VPS52 (Vacuolar protein sorting-associated protein 52 homolog) in Sus scrofa

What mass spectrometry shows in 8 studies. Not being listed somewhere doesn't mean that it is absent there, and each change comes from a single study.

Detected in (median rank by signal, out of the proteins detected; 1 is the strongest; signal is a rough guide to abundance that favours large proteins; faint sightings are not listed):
* caudate nucleus; rank 1900 of 5100 (1 study)
* cerebral cortex; rank 1900 of 4600 (1 study)
* pituitary gland; rank 2500 of 6400 (1 study)
* pancreas; rank 2700 of 6500 (2 studies, 2300 to 3100)
* jejunum; rank 2300 of 3500 (1 study)
* lung; rank 3400 of 6100 (1 study)
* liver; rank 3500 of 5600 (1 study)
* pancreatic ductal organoids; rank 4600 of 8300 (1 study)